## Chlorocebus sabaeus TMX3 (Thioredoxin related transmembrane protein 3) [A0A0D9S041]

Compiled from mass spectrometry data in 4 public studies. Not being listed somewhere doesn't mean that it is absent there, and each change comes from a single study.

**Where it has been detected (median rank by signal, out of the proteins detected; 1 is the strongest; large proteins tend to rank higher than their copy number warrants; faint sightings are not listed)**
- Vero E6 cells	rank 830 of 5100 (2 studies, 810 to 850)
- Vero E6 cells (Chlorocebus sabaeus with Severe acute respiratory syndrome coronavirus 2)	rank 1100 of 4400 (3 studies, 720 to 1800)
- COS-7 cells	rank 1800 of 7900 (1 study)